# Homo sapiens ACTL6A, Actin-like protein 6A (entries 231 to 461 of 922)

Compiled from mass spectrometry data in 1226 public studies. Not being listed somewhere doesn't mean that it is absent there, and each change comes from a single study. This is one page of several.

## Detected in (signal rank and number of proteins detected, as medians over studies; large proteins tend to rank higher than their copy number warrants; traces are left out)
* KBM-7 cells — #1300 of 7500 (1 study)
* Mono-Mac-6 cells — #1100 of 6000 (1 study)
* organotypic epidermis — #1200 of 6700 (1 study)
* U251 cells — #1100 of 5400 (3 studies, 920 to 1200)
* T24 cells — #800 of 3000 (3 studies, 700 to 1300)
* MUTZ-3 cells — #950 of 4200 (1 study)
* TIG-3 cells — #1200 of 6700 (1 study)
* LS174T cells — #1000 of 4700 (2 studies, 820 to 1200)
* gastric cancer cell lines — #1300 of 7500 (1 study)
* VCaP cells — #1200 of 6300 (2 studies, 960 to 1400)
* KM12C cells — #1200 of 6800 (1 study)
* urothelial cells — #1300 of 7500 (1 study)
* naive B cells — #850 of 3300 (2 studies, 500 to 1200)
* T-ALL cells — #1000 of 4800 (2 studies, 960 to 1100)
* differentiated neurons — #840 of 3200 (1 study)
* N/TERT-1 keratinocytes — #1200 of 6900 (1 study)
* urothelial cells (Homo sapiens with BK polyomavirus) — #1300 of 7500 (1 study)
* T47D cells — #980 of 4300 (8 studies, middle half 820 to 1100)
* choroid plexus organoids — #1200 of 6300 (1 study)
* SET-2 cells — #1200 of 5900 (1 study)
* SUM159PT cells — #1100 of 5600 (5 studies, 650 to 2900)
* tumor pericytes — #1100 of 5600 (1 study)
* iPS cells — #930 of 3800 (4 studies, 730 to 1500)
* JeKo-1 cells — #1100 of 5500 (1 study)
* neuroepithelial stem cells — #860 of 3200 (1 study)
* HEK293T cells — #1100 of 5300 (45 studies, middle half 770 to 1400)
* gingival crevicular fluid (Homo sapiens with microbial community) — #750 of 2500 (1 study)
* 22Rv1 cells — #1100 of 5100 (8 studies, middle half 1000 to 1200)
* OCI-AML5 cells — #1200 of 5900 (1 study)
* BT-549 cells — #1200 of 5900 (4 studies, 880 to 1400)
* NCI-H1650 cells — #880 of 3300 (1 study)
* Huh7 cells (Homo sapiens with MERS coronavirus) — #1300 of 6900 (1 study)
* conventional CD4+ T cells — #840 of 3000 (1 study)
* OMM2.3 cells — #880 of 3300 (1 study)
* SKM-1 cells — #1200 of 6000 (1 study)
* 1BR3-hTERT cells — #1300 of 7400 (1 study)
* EGI-1 cells — #1200 of 5800 (1 study)
* AMO-1 cells — #1100 of 5300 (1 study)
* SW1990 cells — #1300 of 7000 (1 study)
* brain endothelial cells — #1400 of 8500 (1 study)
* regulatory T cells — #860 of 3100 (1 study)
* MDA-MB-231 cells — #1000 of 4500 (37 studies, middle half 860 to 1300)
* OCI-AML3 cells — #1000 of 4300 (3 studies, 950 to 2600)
* Huh7 xenograft tumor (Homo sapiens with Mus musculus) — #1000 of 4400 (1 study)
* WM239A cells — #1300 of 7200 (1 study)
* MCF-7 cells — #1100 of 4600 (31 studies, middle half 860 to 1400)
* memory T cells — #1200 of 5500 (1 study)
* BT-20 cells — #1200 of 6000 (2 studies, 960 to 1500)
* olfactory neuroepithelial cells — #850 of 2900 (1 study)
* NCI-H292 cells — #1200 of 6000 (1 study)
* chronic lymphocytic leukemia cells — #980 of 3800 (3 studies, 850 to 1300)
* PC-3 cells — #1300 of 6400 (9 studies, middle half 1000 to 1500)
* iPSC-derived microglia — #1300 of 6700 (2 studies, 1100 to 1500)
* BJ-5ta cells — #1300 of 6400 (1 study)
* glioma stem cells — #1300 of 7000 (3 studies, 1300 to 1600)
* N/TERT keratinocytes — #1100 of 4700 (1 study)
* ML-2 cells — #1200 of 5800 (1 study)
* SD-1 cells — #1200 of 5700 (1 study)
* circulating osteoprogenitor cells — #850 of 2900 (1 study)
* SK-N-SH cells — #920 of 3300 (1 study)
* DU145 cells — #1300 of 6200 (2 studies, 1200 to 1300)
* ES-2 cells — #1100 of 4800 (1 study)
* NCH82 cells — #820 of 2600 (1 study)
* HSMM-C3 cells — #1000 of 4100 (1 study)
* HPAF-II cells — #990 of 3800 (2 studies, 950 to 1000)
* iPSC-derived cardiomyocytes — #1100 of 4600 (8 studies, middle half 510 to 1400)
* MOLM-13 cells — #1100 of 4800 (4 studies, 470 to 1300)
* OE33 cells — #1100 of 4600 (2 studies, 1000 to 1200)
* NCI-H23 cells — #1200 of 5400 (2 studies, 530 to 1900)
* HT-29 cells — #1400 of 7100 (6 studies, 970 to 1900)
* 2102Ep cells — #920 of 3200 (1 study)
* OMM2.5 cells — #940 of 3400 (1 study)
* NCM460 cells — #600 of 1300 (1 study)
* Caco-2 cells (Homo sapiens with Severe acute respiratory syndrome coronavirus 2) — #1200 of 5100 (4 studies, 690 to 2000)
* WPMY-1 cells — #900 of 3100 (1 study)
* MEL202 R625G-DEG cells — #1500 of 7900 (1 study)
* Burkitt lymphoma tumor — #1100 of 4900 (1 study)
* RCC4 cells — #1300 of 6300 (1 study)
* C1R cells — #780 of 2200 (1 study)
* naive T cells — #1200 of 5400 (1 study)
* DLD-1 cells — #1100 of 4200 (8 studies, middle half 910 to 1200)
* bone marrow leukemic blasts — #770 of 2200 (1 study)
* iPSC-derived cardioids — #1100 of 4600 (1 study)
* skeletal muscle organoids — #500 of 920 (1 study)
* mature monocyte-derived dendritic cells (Homo sapiens with human herpesvirus 2) — #1000 of 3800 (1 study)
* iPSC-derived cardiac cells — #1400 of 6800 (1 study)
* SK-N-SH cells (Homo sapiens with Japanese encephalitis virus) — #950 of 3200 (1 study)
* umbilical cord blood — #790 of 2200 (1 study)
* naive pluripotent stem cells — #1100 of 4300 (1 study)
* SNU-387 cells — #1300 of 6300 (2 studies)
* MKN cells — #800 of 2200 (1 study)
* HGEK-16 gingival keratinocytes (Homo sapiens with Aggregatibacter aphrophilus) — #970 of 3300 (1 study)
* adipose-derived stem cells — #940 of 3100 (1 study)
* HPDE cells — #850 of 2500 (1 study)
* induced regulatory T cells — #1000 of 3500 (1 study)
* hTERT RPE-1 cells — #1400 of 7100 (3 studies, 1100 to 1600)
* T cells — #1000 of 3700 (7 studies, 700 to 1500)
* HepAD38 cells — #1100 of 4400 (1 study)
* iPSC-derived endothelial cells — #1400 of 6700 (1 study)
* CD8+ T cells — #870 of 2600 (3 studies, 680 to 1400)
* induced neurons — #1300 of 5900 (5 studies, 1100 to 2300)
* U-87 MG cells — #1500 of 7400 (3 studies, 1200 to 1500)
* H1975 cells — #940 of 3000 (1 study)
* cancer-associated fibroblasts — #1400 of 6700 (2 studies)
* SK-N-SH cells (Homo sapiens with West Nile virus) — #980 of 3200 (1 study)
* lung endothelial cells — #1600 of 8500 (1 study)
* trophoblast stem cells — #1300 of 5200 (2 studies, 900 to 1600)
* kidney endothelial cells — #1600 of 8500 (1 study)
* A549-ACE2 cells — #1300 of 5700 (3 studies, 1300 to 1500)
* HUVEC — #1400 of 6500 (5 studies, 1300 to 1500)
* HPNE cells — #1200 of 4900 (1 study)
* urothelial tumoroids — #1100 of 3800 (1 study)
* AC16 cells (Homo sapiens with Severe acute respiratory syndrome coronavirus 2) — #1200 of 4400 (1 study)
* JHOC-5 cells — #1500 of 6900 (2 studies, 1400 to 1500)
* HGEK-16 gingival keratinocytes (Homo sapiens with Aggregatibacter aphrophilus with Aggregatibacter actinomycetemcomitans) — #1000 of 3300 (1 study)
* OV231 cells — #1500 of 7200 (1 study)
* A549-ACE2 cells (Homo sapiens with Severe acute respiratory syndrome coronavirus 2) — #1300 of 5700 (3 studies, 1200 to 1500)
* head and neck squamous cell carcinoma tumor — #1700 of 9200 (1 study)
* double-positive cells — #1300 of 5800 (1 study)
* SW480 and SW620 cells — #1100 of 3700 (1 study)
* LGG275 astrocytoma cells — #1300 of 5300 (1 study)
* HGEK-16 gingival keratinocytes — #990 of 3100 (1 study)
* MO3.13 cells — #760 of 1800 (4 studies, 610 to 1000)
* A549 cells (Homo sapiens with Influenza A virus) — #1500 of 7100 (4 studies, 1400 to 1600)
* THP-1 macrophages — #1300 of 5200 (8 studies, middle half 1200 to 1500)
* activated CD4+ T cells — #1000 of 3400 (1 study)
* HGEK-16 gingival keratinocytes (Homo sapiens with Aggregatibacter actinomycetemcomitans) — #1000 of 3300 (1 study)
* IMR-90 cells — #1600 of 7500 (1 study)
* cholangiocytes — #1600 of 7500 (1 study)
* renal proximal tubular epithelial cells — #1600 of 7500 (1 study)
* H460 cells — #1200 of 4800 (2 studies, 1100 to 1400)
* transplanted colon organoids — #1200 of 4700 (1 study)
* umbilical vein endothelial cells — #1300 of 5400 (5 studies, 750 to 1800)
* mature monocyte-derived dendritic cells — #1100 of 3800 (1 study)
* Hs 578T cells — #1400 of 5600 (2 studies, 1000 to 1700)
* NCI-H1568 cells — #1500 of 7200 (1 study)
* OVCAR-8 cells — #1200 of 4100 (2 studies, 630 to 1700)
* tumor — #1400 of 6200 (1 study)
* H4 neuroglioma cells — #1100 of 3500 (1 study)
* iPSC-derived neural cells — #1700 of 8300 (1 study)
* lymphoblastoid cells — #1100 of 3600 (2 studies, 940 to 1300)
* retinal pigment epithelium — #1600 of 7100 (1 study)
* ARPE-19 cells — #1500 of 6600 (2 studies)
* PL45 cells — #920 of 2500 (1 study)
* MM6 cells — #1400 of 5900 (1 study)
* OE19 cells — #1100 of 3200 (1 study)
* breast tumor — #1200 of 4100 (7 studies, 1000 to 1500)
* peripheral blood mononuclear cells — #1400 of 5900 (5 studies, 610 to 3400)
* THP-1 cells (Homo sapiens with Semliki Forest virus) — #1300 of 4900 (1 study)
* spleen — #1100 of 3200 (1 study)
* liver metastasis — #1600 of 7000 (1 study)
* HBEC3-KT cells — #1300 of 4600 (1 study)
* amniotic fluid cells — #980 of 2700 (1 study)
* U937 cells — #1400 of 5400 (6 studies, 770 to 2500)
* SK-OV-3 cells — #1200 of 4400 (4 studies, 1200 to 1300)
* hCMEC/D3 cells — #1400 of 5500 (2 studies, 1000 to 1800)
* low-density neutrophils — #1100 of 3200 (1 study)
* HCT116 cells — #1400 of 5700 (29 studies, middle half 1200 to 1900)
* Huh1 cells — #1500 of 5900 (2 studies, 1300 to 1600)
* hTERT-BJ-5ta fibroblasts — #920 of 2300 (1 study)
* cortical organoids — #1300 of 4900 (4 studies, 970 to 2200)
* EA.hy926 cells — #1700 of 7900 (2 studies)
* cultured adipocytes — #1500 of 6000 (1 study)
* endometrium — #1200 of 4000 (1 study)
* NUGC cells — #910 of 2200 (1 study)
* RKO cells — #1400 of 5600 (8 studies, middle half 1100 to 1600)
* liver endothelial cells — #1800 of 8400 (1 study)
* renal proximal tubular epithelial cells (Homo sapiens with BK polyomavirus) — #1700 of 7500 (1 study)
* A549-hACE2 cells — #1600 of 6700 (1 study)
* A549 cells (Homo sapiens with Severe acute respiratory syndrome coronavirus 2) — #1200 of 4100 (4 studies, 850 to 2200)
* KM12 cells — #1400 of 5500 (2 studies, 1300 to 1500)
* A549-hACE2 cells (Homo sapiens with Severe acute respiratory syndrome coronavirus 2) — #1600 of 6700 (1 study)
* hESC-derived organoids — #1600 of 7200 (1 study)
* cardiac endothelial cells — #1800 of 8400 (1 study)
* colon cancer cells — #1500 of 6100 (1 study)
* CaOV3 cells — #1400 of 5000 (1 study)
* NCI-H838 cells — #1100 of 3100 (1 study)
* Huh7 cells (Homo sapiens with Dengue virus) — #830 of 1800 (1 study)
* glioblastoma stem cells — #1100 of 2900 (2 studies, 980 to 1100)
* enteroids — #1600 of 6300 (1 study)
* pericytes — #1600 of 6500 (1 study)
* T2 cells — #1300 of 4700 (1 study)
* pleura — #1500 of 5500 (1 study)
* Expi293F cells — #1100 of 3400 (1 study)
* teratoma — #1200 of 3400 (1 study)
* iPSC-derived astrocytes — #1600 of 6800 (4 studies, 1300 to 2000)
* NIH:OVCAR-3 cells — #1400 of 4900 (1 study)
* iPSC-derived astrocytes (Homo sapiens with JC polyomavirus) — #1700 of 7600 (1 study)
* PC-3 and PC-3M cells — #1000 of 2600 (1 study)
* epidermis — #1000 of 2600 (1 study)
* osteoblasts — #1700 of 7100 (1 study)
* KURAMOCHI cells — #1400 of 5100 (1 study)
* bone marrow mesenchymal stem cells — #1500 of 5500 (2 studies, 1100 to 1800)
* HaCaT cells (Homo sapiens with Human alphaherpesvirus 1) — #1500 of 5800 (1 study)
* alveolar type 2 epithelial cells — #1000 of 2600 (1 study)
* pheochromocytoma cells — #1200 of 3600 (1 study)
* IGROV1 cells — #1400 of 5200 (1 study)
* fibroblasts (Homo sapiens with Human betaherpesvirus 5) — #1700 of 6900 (1 study)
* iPSC-derived macrophages — #1500 of 5300 (3 studies, 1100 to 1500)
* Huh-7 Lunet cells — #1000 of 2700 (1 study)
* AGS cells — #1500 of 5300 (3 studies, 1300 to 1500)
* C-33 A cells — #750 of 1400 (1 study)
* JJN-3 cells — #1900 of 8400 (1 study)
* kidney tubular epithelial cells — #2000 of 9200 (1 study)
* liver sinusoidal endothelial cells — #1700 of 6800 (1 study)
* HFE cells — #840 of 1700 (1 study)
* HSC-6 cells — #1200 of 3200 (1 study)
* dermal lymphatic endothelial cells — #1400 of 4600 (1 study)
* monocyte-derived mature dendritic cells — #1300 of 3900 (1 study)
* VM-Cub-1 cells — #1000 of 2400 (1 study)
* AML blasts — #1600 of 5800 (2 studies, 810 to 2300)
* BPH1 cells — #820 of 1600 (1 study)
* A549 cells (Homo sapiens with Human adenovirus C serotype 5) — #1600 of 5600 (1 study)
* glioblastoma cells — #1700 of 6400 (5 studies, 700 to 2500)
* oral squamous cell carcinoma — #1400 of 4600 (1 study)
* SUIT-2 cells — #1000 of 2500 (1 study)
* endothelial colony forming cells — #1900 of 8300 (1 study)
* UPMM3 cells — #1200 of 3200 (1 study)
* neurons — #1600 of 5800 (1 study)
* EBC-1 cells — #1500 of 5000 (2 studies, 1400 to 1600)
* A549-ACE2 cells (Homo sapiens with Severe acute respiratory syndrome-related coronavirus) — #1600 of 5700 (1 study)
* K029A cells — #1700 of 6600 (1 study)
* HaCaT cells — #1300 of 3900 (7 studies, 530 to 1600)
* LNCaP cells — #1500 of 5000 (8 studies, middle half 1400 to 1600)
* H226 cells — #1200 of 3100 (1 study)
* blood outgrowth endothelial cells — #1900 of 8300 (1 study)
* monocytes — #1100 of 2900 (4 studies, 700 to 1800)
* Caki-2 cells — #640 of 910 (1 study)
* skin-derived mast cells — #1300 of 4100 (1 study)
* patient-derived tumoroids — #1700 of 6600 (1 study)
* OVSAHO cells — #1500 of 5000 (1 study)